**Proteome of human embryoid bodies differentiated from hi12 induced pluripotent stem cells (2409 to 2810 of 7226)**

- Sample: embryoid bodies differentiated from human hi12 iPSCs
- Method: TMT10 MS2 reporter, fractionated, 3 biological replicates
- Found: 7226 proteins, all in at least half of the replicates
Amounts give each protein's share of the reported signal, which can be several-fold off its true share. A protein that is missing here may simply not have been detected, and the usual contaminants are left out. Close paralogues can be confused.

gene,protein,amount (%)
SENP6,Sentrin-specific protease 6,0.011
LRCH3,DISP complex protein LRCH3,0.011
NSUN5,28S rRNA (cytosine-C(5))-methyltransferase,0.011
GLI3,Transcriptional activator GLI3,0.011
BAIAP2L1,BAR/IMD domain-containing adapter protein 2-like 1,0.011
IFT140,Intraflagellar transport protein 140 homolog,0.011
SMC5,Structural maintenance of chromosomes protein 5,0.011
YAP1,Transcriptional coactivator YAP1,0.011
MRI1,Methylthioribose-1-phosphate isomerase,0.011
INTS3,Integrator complex subunit 3,0.011
AKR7A2,Aflatoxin B1 aldehyde reductase member 2,0.011
RNGTT,mRNA-capping enzyme,0.011
CTDSPL2,CTD small phosphatase-like protein 2,0.011
FAM3C,Protein FAM3C,0.011
ALMS1,Centrosome-associated protein ALMS1,0.011
MVD,Diphosphomevalonate decarboxylase,0.011
TMX1,Thioredoxin-related transmembrane protein 1,0.011
STRIP1,Striatin-interacting protein 1,0.011
DPY19L1,Dpy-19 like C-mannosyltransferase 1,0.011
PRODH,"Proline dehydrogenase 1, mitochondrial",0.011
CRB2,Protein crumbs homolog 2,0.011
H2BC11,Histone H2B type 1-J,0.011
SYF2,Pre-mRNA-splicing factor SYF2,0.011
FADS2,Acyl-CoA 6-desaturase,0.011
TRIP6,Thyroid receptor-interacting protein 6,0.011
PGAM5,"Serine/threonine-protein phosphatase PGAM5, mitochondrial",0.011
AFG2A,ATPase family gene 2 protein homolog A,0.011
WASHC4,WASH complex subunit 4,0.011
PLEKHO2,Pleckstrin homology domain-containing family O member 2,0.011
OTULIN,Ubiquitin thioesterase otulin,0.011
CHMP2A,Charged multivesicular body protein 2a,0.011
NOTCH3,Neurogenic locus notch homolog protein 3,0.011
GSTO1,Glutathione S-transferase omega-1,0.011
ZC2HC1A,Zinc finger C2HC domain-containing protein 1A,0.011
AIP,AH receptor-interacting protein,0.011
NHLRC2,NHL repeat-containing protein 2,0.011
HDAC1,Histone deacetylase 1,0.011
SZRD1,SUZ RNA-binding domain-containing,0.011
WDR44,WD repeat-containing protein 44,0.011
LIMD2,LIM domain-containing protein 2,0.011
ATP1B1,Sodium/potassium-transporting ATPase subunit beta-1,0.011
VIL1,Villin-1,0.011
RPRD1A,Regulation of nuclear pre-mRNA domain-containing protein 1A,0.011
MAP2K1,Dual specificity mitogen-activated protein kinase kinase 1,0.011
ZNF598,E3 ubiquitin-protein ligase ZNF598,0.011
OTX2,Homeobox protein OTX2,0.011
CEP97,Centrosomal protein of 97 kDa,0.011
FABP3,"Fatty acid-binding protein, heart",0.011
PINX1,PIN2/TERF1-interacting telomerase inhibitor 1,0.011
FARP1,"FERM, ARHGEF and pleckstrin domain-containing protein 1",0.011
MAGT1,Dolichyl-diphosphooligosaccharide--protein glycosyltransferase subunit MAGT1,0.011
RBM3,RNA-binding protein 3,0.011
DENR,Density-regulated protein,0.011
AAMDC,Mth938 domain-containing protein,0.011
POM121,Nuclear envelope pore membrane protein POM 121,0.011
TMEFF1,Tomoregulin-1,0.011
OAT,"Ornithine aminotransferase, mitochondrial",0.011
CPSF4,Cleavage and polyadenylation specificity factor subunit 4,0.011
RABGEF1,Rab5 GDP/GTP exchange factor,0.011
GINS1,DNA replication complex GINS protein PSF1,0.011
DVL2,Segment polarity protein dishevelled homolog DVL-2,0.011
NCBP3,Nuclear cap-binding protein subunit 3,0.011
H2AZ2/H2AZ1,Histone H2A.V,0.011
TOX4,TOX high mobility group box family member 4,0.011
PHKB,Phosphorylase b kinase regulatory subunit beta,0.011
TBC1D13,TBC1 domain family member 13,0.011
BYSL,Bystin,0.011
USP22,Ubiquitin carboxyl-terminal hydrolase 22,0.011
HOOK2,Protein Hook homolog 2,0.011
PDE5A,"cGMP-specific 3',5'-cyclic phosphodiesterase",0.011
ERLIN1,Erlin-1,0.011
FTO,Alpha-ketoglutarate-dependent dioxygenase FTO,0.011
DLST,"Dihydrolipoyllysine-residue succinyltransferase component of 2-oxoglutarate dehydrogenase complex, mitochondrial",0.011
GHITM,Growth hormone-inducible transmembrane protein,0.011
GPALPP1,GPALPP motifs-containing protein 1,0.011
PTCD3,Small ribosomal subunit protein mS39,0.011
RUFY3,Protein RUFY3,0.011
CGGBP1,CGG triplet repeat-binding protein 1,0.011
PCCA,"Propionyl-CoA carboxylase alpha chain, mitochondrial",0.011
TTC4,Tetratricopeptide repeat protein 4,0.011
ATP6V0D1,V-type proton ATPase subunit d 1,0.011
MRPL58,Large ribosomal subunit protein mL62,0.011
BPNT1,"3'(2'),5'-bisphosphate nucleotidase 1",0.011
CSNK2B,Casein kinase II subunit beta,0.011
METAP1,Methionine aminopeptidase 1,0.011
NAE1,NEDD8-activating enzyme E1 regulatory subunit,0.011
DUT,"Deoxyuridine 5'-triphosphate nucleotidohydrolase, mitochondrial",0.011
RBM7,RNA-binding protein 7,0.011
LEF1,Lymphoid enhancer-binding factor 1,0.011
SPOUT1,28S rRNA (uridine-N(3))-methyltransferase,0.011
EPHA2,Ephrin type-A receptor 2,0.011
PRPSAP2,Phosphoribosyl pyrophosphate synthase-associated protein 2,0.011
PSMB6,Proteasome subunit beta type-6,0.011
OARD1,ADP-ribose glycohydrolase OARD1,0.011
PRKCI,Protein kinase C iota type,0.011
YARS2,"Tyrosine--tRNA ligase, mitochondrial",0.011
LAMP2,Lysosome-associated membrane glycoprotein 2,0.011
CDC34,Ubiquitin-conjugating enzyme E2 R1,0.011
NOL7,U3 small nucleolar RNA-associated protein NOL7,0.011
TBK1,Serine/threonine-protein kinase TBK1,0.011
TIMM50,Mitochondrial import inner membrane translocase subunit TIM50,0.011
DHX33,ATP-dependent RNA helicase DHX33,0.011
DAPK3,Death-associated protein kinase 3,0.011
KIAA1143,Uncharacterized protein KIAA1143,0.011
PPP1R9B,Neurabin-2,0.011
SLC25A22,Mitochondrial glutamate carrier 1,0.011
SHROOM3,Protein Shroom3,0.011
NCDN,Neurochondrin,0.011
ARPC5,Actin-related protein 2/3 complex subunit 5,0.011
NUDCD3,NudC domain-containing protein 3,0.011
CARS2,"Probable cysteine--tRNA ligase, mitochondrial",0.011
BLVRA,Biliverdin reductase A,0.011
DARS2,"Aspartate--tRNA ligase, mitochondrial",0.011
CEP250,Centrosome-associated protein CEP250,0.011
MED23,Mediator of RNA polymerase II transcription subunit 23,0.011
GALNT7,N-acetylgalactosaminyltransferase 7,0.011
PPP2R1B,Serine/threonine-protein phosphatase 2A 65 kDa regulatory subunit A beta isoform,0.011
GNB2,Guanine nucleotide-binding protein G(I)/G(S)/G(T) subunit beta-2,0.011
SUMO1,Small ubiquitin-related modifier 1,0.011
NECAP2,Adaptin ear-binding coat-associated protein 2,0.011
BUD31,Protein BUD31 homolog,0.011
STX5,Syntaxin-5,0.011
NCK1,SH2/SH3 adapter protein NCK1,0.011
ARVCF,Splicing regulator ARVCF,0.011
KNL1,Outer kinetochore KNL1 complex subunit KNL1,0.011
SCD,Stearoyl-CoA desaturase,0.011
EEF1E1,Eukaryotic translation elongation factor 1 epsilon-1,0.011
MYO1D,Unconventional myosin-Id,0.011
UCK2,Uridine-cytidine kinase 2,0.011
GIGYF1,GRB10-interacting GYF protein 1,0.011
GDI1,Rab GDP dissociation inhibitor alpha,0.011
EARS2,"Nondiscriminating glutamyl-tRNA synthetase EARS2, mitochondrial",0.011
CBFB,Core-binding factor subunit beta,0.011
FADS1,Acyl-CoA (8-3)-desaturase,0.011
MFN2,Mitofusin-2,0.011
ALCAM,CD166 antigen,0.011
IGFBP2,Insulin-like growth factor-binding protein 2,0.011
MBD1,Methyl-CpG-binding domain protein 1,0.011
PSAP,Prosaposin,0.011
ARPC4,Actin-related protein 2/3 complex subunit 4,0.011
DRG2,Developmentally-regulated GTP-binding protein 2,0.011
MPHOSPH8,M-phase phosphoprotein 8,0.011
PELP1,"Proline-, glutamic acid- and leucine-rich protein 1",0.011
RBPJ,Recombining binding protein suppressor of hairless,0.011
WDR18,WD repeat-containing protein 18,0.011
CC2D1A,Coiled-coil and C2 domain-containing protein 1A,0.011
QRICH1,Transcriptional regulator QRICH1,0.011
ARID4B,AT-rich interactive domain-containing protein 4B,0.011
DHX40,Probable ATP-dependent RNA helicase DHX40,0.011
GMFB,Glia maturation factor beta,0.011
WDR3,WD repeat-containing protein 3,0.011
ATF1,Cyclic AMP-dependent transcription factor ATF-1,0.011
BCAP29,B-cell receptor-associated protein 29,0.011
UNC119B,Protein unc-119 homolog B,0.011
CDK5RAP2,CDK5 regulatory subunit-associated protein 2,0.011
BRAP,BRCA1-associated protein,0.011
STRBP,Spermatid perinuclear RNA-binding protein,0.011
CXXC1,CXXC-type zinc finger protein 1,0.011
VAC14,Protein VAC14 homolog,0.011
CBR1,Carbonyl reductase [NADPH] 1,0.011
STK33,Serine/threonine-protein kinase 33,0.011
CDKAL1,Threonylcarbamoyladenosine tRNA methylthiotransferase,0.011
KAT7,Histone acetyltransferase KAT7,0.011
DTNA,Dystrobrevin alpha,0.011
UBQLN4,Ubiquilin-4,0.011
NDUFAF4,NADH dehydrogenase [ubiquinone] 1 alpha subcomplex assembly factor 4,0.011
SNX12,Sorting nexin-12,0.011
SELENOF,Selenoprotein F,0.011
SOD2,"Superoxide dismutase [Mn], mitochondrial",0.011
NCAPD3,Condensin-2 complex subunit D3,0.011
ECI1,"Enoyl-CoA delta isomerase 1, mitochondrial",0.011
PHAX,Phosphorylated adapter RNA export protein,0.011
KRI1,Protein KRI1 homolog,0.011
ARHGAP12,Rho GTPase-activating protein 12,0.011
PPIP5K2,Inositol hexakisphosphate and diphosphoinositol-pentakisphosphate kinase 2,0.011
DBI,Acyl-CoA-binding protein,0.011
NVL,Nuclear valosin-containing protein-like,0.011
QPRT,Nicotinate-nucleotide pyrophosphorylase [carboxylating],0.011
ATP6V1E1/ATP6V1E2,V-type proton ATPase subunit E 1,0.011
ATF7,Cyclic AMP-dependent transcription factor ATF-7,0.011
SP1,Transcription factor Sp1,0.011
SFRP2,Secreted frizzled-related protein 2,0.011
IREB2,Iron-responsive element-binding protein 2,0.011
SORT1,Sortilin,0.011
ATP1A2,Sodium/potassium-transporting ATPase subunit alpha-2,0.011
HM13,Signal peptide peptidase,0.011
N4BP1,NEDD4-binding protein 1,0.011
NR2F6,Nuclear receptor subfamily 2 group F member 6,0.011
BRD3,Bromodomain-containing protein 3,0.011
MTA3,Metastasis-associated protein MTA3,0.011
LYPLA1,Acyl-protein thioesterase 1,0.011
DNAJB6,DnaJ homolog subfamily B member 6,0.011
MRPL9,Large ribosomal subunit protein bL9m,0.011
PPM1A,Protein phosphatase 1A,0.01
MRPL1,Large ribosomal subunit protein uL1m,0.01
ROR1,Inactive tyrosine-protein kinase transmembrane receptor ROR1,0.01
LACTB2,Endoribonuclease LACTB2,0.01
CRELD2,Protein disulfide isomerase CRELD2,0.01
WDR46,WD repeat-containing protein 46,0.01
ATF2,Cyclic AMP-dependent transcription factor ATF-2,0.01
GCLM,Glutamate--cysteine ligase regulatory subunit,0.01
RELCH,RAB11-binding protein RELCH,0.01
IKBIP,Inhibitor of nuclear factor kappa-B kinase-interacting protein,0.01
PHF14,PHD finger protein 14,0.01
NCBP2,Nuclear cap-binding protein subunit 2,0.01
RAVER1,Ribonucleoprotein PTB-binding 1,0.01
STRN4,Striatin-4,0.01
CACHD1,VWFA and cache domain-containing protein 1,0.01
PIN1,Peptidyl-prolyl cis-trans isomerase NIMA-interacting 1,0.01
ATP6V0A1,V-type proton ATPase 116 kDa subunit a 1,0.01
MIB1,E3 ubiquitin-protein ligase MIB1,0.01
COA7,Cytochrome c oxidase assembly factor 7,0.01
LRP2,Low-density lipoprotein receptor-related protein 2,0.01
UBAC1,Ubiquitin-associated domain-containing protein 1,0.01
BASP1,Brain acid soluble protein 1,0.01
SRPRB,Signal recognition particle receptor subunit beta,0.01
LARS2,"Leucine--tRNA ligase, mitochondrial",0.01
FAM76A,Protein FAM76A,0.01
PHACTR4,Phosphatase and actin regulator 4,0.01
RYBP,RING1 and YY1-binding protein,0.01
GOPC,Golgi-associated PDZ and coiled-coil motif-containing protein,0.01
FHL2,Four and a half LIM domains protein 2,0.01
DDX52,Probable ATP-dependent RNA helicase DDX52,0.01
DDX10,Probable ATP-dependent RNA helicase DDX10,0.01
ACTR5,Actin-related protein 5,0.01
ZFYVE16,Zinc finger FYVE domain-containing protein 16,0.01
CALCOCO1,Calcium-binding and coiled-coil domain-containing protein 1,0.01
PPP1R7,Protein phosphatase 1 regulatory subunit 7,0.01
EXOC5,Exocyst complex component 5,0.01
LRP4,Low-density lipoprotein receptor-related protein 4,0.01
GGA2,ADP-ribosylation factor-binding protein GGA2,0.01
DIP2B,Disco-interacting protein 2 homolog B,0.01
FIS1,Mitochondrial fission 1 protein,0.01
BRIX1,Ribosome biogenesis protein BRX1 homolog,0.01
ATG3,Ubiquitin-like-conjugating enzyme ATG3,0.01
PANK2,"Pantothenate kinase 2, mitochondrial",0.01
HOOK1,Protein Hook homolog 1,0.01
PPP1R13L,RelA-associated inhibitor,0.01
GMDS,"GDP-mannose 4,6 dehydratase",0.01
SREK1,Splicing regulatory glutamine/lysine-rich protein 1,0.01
MYH14,Myosin-14,0.01
ATP6V1G1,V-type proton ATPase subunit G 1,0.01
MORF4L2,Mortality factor 4-like protein 2,0.01
TMEM109,Voltage-gated monoatomic cation channel TMEM109,0.01
PITHD1,PITH domain-containing protein 1,0.01
PCBP1,Poly(rC)-binding protein 1,0.01
MRPS26,Small ribosomal subunit protein mS26,0.01
SEC22B,Vesicle-trafficking protein SEC22b,0.01
PCDHGC3,Protocadherin gamma-C3,0.01
RECQL5,ATP-dependent DNA helicase Q5,0.01
ZNF280C,Zinc finger protein 280C,0.01
PIH1D1,PIH1 domain-containing protein 1,0.01
COX16/SYNJ2BP,"Cytochrome c oxidase assembly protein COX16 homolog, mitochondrial",0.01
PRR36,Proline-rich protein 36,0.01
MRM3,"rRNA methyltransferase 3, mitochondrial",0.01
NDUFA10,"NADH dehydrogenase [ubiquinone] 1 alpha subcomplex subunit 10, mitochondrial",0.01
ZIC2,Zinc finger protein ZIC 2,0.01
ADAM10,Disintegrin and metalloproteinase domain-containing protein 10,0.01
EIF3M,Eukaryotic translation initiation factor 3 subunit M,0.01
PDE12,"2',5'-phosphodiesterase 12",0.01
MRTFB,Myocardin-related transcription factor B,0.01
MCU,"Calcium uniporter protein, mitochondrial",0.01
CADM1,Cell adhesion molecule 1,0.01
SP3,Transcription factor Sp3,0.01
DAAM1,Disheveled-associated activator of morphogenesis 1,0.01
SRPK1,SRSF protein kinase 1,0.01
SKA3,Spindle and kinetochore-associated protein 3,0.01
SKIC8,Superkiller complex protein 8,0.01
SYVN1,E3 ubiquitin-protein ligase synoviolin,0.01
MRPS7,Small ribosomal subunit protein uS7m,0.01
KAT8,Histone acetyltransferase KAT8,0.01
GORASP2,Golgi reassembly-stacking protein 2,0.01
UBE2V2,Ubiquitin-conjugating enzyme E2 variant 2,0.01
SHMT1,"Serine hydroxymethyltransferase, cytosolic",0.01
NUP62,Nuclear pore glycoprotein p62,0.01
SKIC2,Superkiller complex protein 2,0.01
PKP4,Plakophilin-4,0.01
TMED9,Transmembrane emp24 domain-containing protein 9,0.01
NF2,Merlin,0.01
CCS,Copper chaperone for superoxide dismutase,0.01
CDCA2,Cell division cycle-associated protein 2,0.01
LACTB,"Serine beta-lactamase-like protein LACTB, mitochondrial",0.01
FUT8,"Alpha-(1,6)-fucosyltransferase",0.01
PCYT2,Ethanolamine-phosphate cytidylyltransferase,0.01
GOSR1,Golgi SNAP receptor complex member 1,0.01
ITGB5,Integrin beta-5,0.01
MRPL43,Large ribosomal subunit protein mL43,0.01
GGH,Gamma-glutamyl hydrolase,0.01
PEG10,Retrotransposon-derived protein PEG10,0.01
VLDLR,Very low-density lipoprotein receptor,0.01
NLE1,Notchless protein homolog 1,0.01
PMS2,Mismatch repair endonuclease PMS2,0.01
BCOR,BCL-6 corepressor,0.01
RHOB,Rho-related GTP-binding protein RhoB,0.01
MRPS35,Small ribosomal subunit protein mS35,0.01
ACTR10,Actin-related protein 10,0.01
PPP3CA,Protein phosphatase 3 catalytic subunit alpha,0.01
ANKMY2,Ankyrin repeat and MYND domain-containing protein 2,0.01
ZNF423,Zinc finger protein 423,0.01
ECI2,Enoyl-CoA delta isomerase 2,0.01
ARMCX1,Armadillo repeat-containing X-linked protein 1,0.01
LEMD3,Inner nuclear membrane protein Man1,0.01
KIF7,Kinesin-like protein KIF7,0.01
NUP58,Nucleoporin p58/p45,0.01
PCMT1,Protein-L-isoaspartate(D-aspartate) O-methyltransferase,0.01
INTS4,Integrator complex subunit 4,0.01
TECR,Very-long-chain enoyl-CoA reductase,0.01
BLTP3A,Bridge-like lipid transfer protein family member 3A,0.01
BSDC1,BSD domain-containing protein 1,0.01
PHF23,PHD finger protein 23,0.01
TERF2IP,Telomeric repeat-binding factor 2-interacting protein 1,0.01
ATG16L1,Autophagy-related protein 16-1,0.01
C2CD4C,C2 calcium-dependent domain-containing protein 4C,0.01
ADD3,Gamma-adducin,0.01
ISOC1,Isochorismatase domain-containing protein 1,0.01
RHOC,Rho-related GTP-binding protein RhoC,0.01
GNE,Bifunctional UDP-N-acetylglucosamine 2-epimerase/N-acetylmannosamine kinase,0.01
AMOTL2,Angiomotin-like protein 2,0.01
MAPK14,Mitogen-activated protein kinase 14,0.0099
PTK2,Focal adhesion kinase 1,0.0099
C8orf33,UPF0488 protein C8orf33,0.0099
GLMN,Glomulin,0.0099
LSR,Lipolysis-stimulated lipoprotein receptor,0.0099
EPN1,Epsin-1,0.0099
COL14A1,Collagen alpha-1(XIV) chain,0.0099
STXBP4,Syntaxin-binding protein 4,0.0099
RHPN2/RHPN2P1,Rhophilin-2,0.0099
PSMD5,26S proteasome non-ATPase regulatory subunit 5,0.0099
GRN,Progranulin,0.0099
SASH1,SAM and SH3 domain-containing protein 1,0.0099
TXNDC17,Thioredoxin domain-containing protein 17,0.0099
PIP4K2B,Phosphatidylinositol 5-phosphate 4-kinase type-2 beta,0.0099
EML3,Echinoderm microtubule-associated protein-like 3,0.0099
HMBS,Porphobilinogen deaminase,0.0099
CUTA,Protein CutA,0.0099
SMAP,Small acidic protein,0.0099
ZNF292,Zinc finger protein 292,0.0098
AP1G2,AP-1 complex subunit gamma-like 2,0.0098
VTI1B,Vesicle transport through interaction with t-SNAREs homolog 1B,0.0098
S100A10,Protein S100-A10,0.0098
ORC5,Origin recognition complex subunit 5,0.0098
SLC25A1,"Tricarboxylate transport protein, mitochondrial",0.0098
MON2,Protein MON2 homolog,0.0098
H1-1,Histone H1.1,0.0098
WDR26,WD repeat-containing protein 26,0.0098
USP16,Ubiquitin carboxyl-terminal hydrolase 16,0.0098
SNX3,Sorting nexin-3,0.0098
TELO2,Telomere length regulation protein TEL2 homolog,0.0098
DPCD,Protein DPCD,0.0098
WFS1,Wolframin,0.0098
MCCC2,"Methylcrotonoyl-CoA carboxylase beta chain, mitochondrial",0.0098
AACS,Acetoacetyl-CoA synthetase,0.0098
COL5A2,Collagen alpha-2(V) chain,0.0098
DCTN6,Dynactin subunit 6,0.0098
LYN,Tyrosine-protein kinase Lyn,0.0098
H2AC21,Histone H2A type 2-B,0.0098
EIF1,Eukaryotic translation initiation factor 1,0.0098
HEXA,Beta-hexosaminidase subunit alpha,0.0098
SUZ12,Polycomb protein SUZ12,0.0098
CDH1,Cadherin-1,0.0097
MIOS,GATOR2 complex protein MIOS,0.0097
KPNA1,Importin subunit alpha-5,0.0097
ARF1/ARF3,ADP-ribosylation factor 1,0.0097
L1CAM,Neural cell adhesion molecule L1,0.0097
CARMIL1,F-actin-uncapping protein LRRC16A,0.0097
HINT2,Adenosine 5'-monophosphoramidase HINT2,0.0097
GEMIN2,Gem-associated protein 2,0.0097
CCDC59,Thyroid transcription factor 1-associated protein 26,0.0097
CAMSAP2,Calmodulin-regulated spectrin-associated protein 2,0.0097
VEZT,Vezatin,0.0097
GAPVD1,GTPase-activating protein and VPS9 domain-containing protein 1,0.0097
POLR2H,"DNA-directed RNA polymerases I, II, and III subunit RPABC3",0.0097
NCSTN,Nicastrin,0.0097
RCOR2,REST corepressor 2,0.0097
RIC8A,Chaperone Ric-8A,0.0097
EXOC3,Exocyst complex component 3,0.0097
SMN1,Survival motor neuron protein,0.0097
COL11A1,Collagen alpha-1(XI) chain,0.0097
ABCC1,Multidrug resistance-associated protein 1,0.0097
USP34,Ubiquitin carboxyl-terminal hydrolase 34,0.0097
GATB,"Glutamyl-tRNA(Gln) amidotransferase subunit B, mitochondrial",0.0097
DNMBP,Dynamin-binding protein,0.0097
FSD1,Fibronectin type III and SPRY domain-containing protein 1,0.0097
TCF12,Transcription factor 12,0.0097
RABEP2,Rab GTPase-binding effector protein 2,0.0096
CEP85,Centrosomal protein of 85 kDa,0.0096
STX18,Syntaxin-18,0.0096
SULF1,Extracellular sulfatase Sulf-1,0.0096
C1orf52,UPF0690 protein C1orf52,0.0096
ITGA5,Integrin alpha-5,0.0096
NOB1,RNA-binding protein NOB1,0.0096
POGLUT2,Protein O-glucosyltransferase 2,0.0096
CCDC137,Coiled-coil domain-containing protein 137,0.0096
HEPH,Hephaestin,0.0096
MRPL46,Large ribosomal subunit protein mL46,0.0096
CWC22,Pre-mRNA-splicing factor CWC22 homolog,0.0096
CSNK1D,Casein kinase I isoform delta,0.0096
SAP30,Histone deacetylase complex subunit SAP30,0.0096
RERE,Arginine-glutamic acid dipeptide repeats protein,0.0096
MED22,Mediator of RNA polymerase II transcription subunit 22,0.0096
POLR2E,"DNA-directed RNA polymerases I, II, and III subunit RPABC1",0.0096
NECTIN2,Nectin-2,0.0096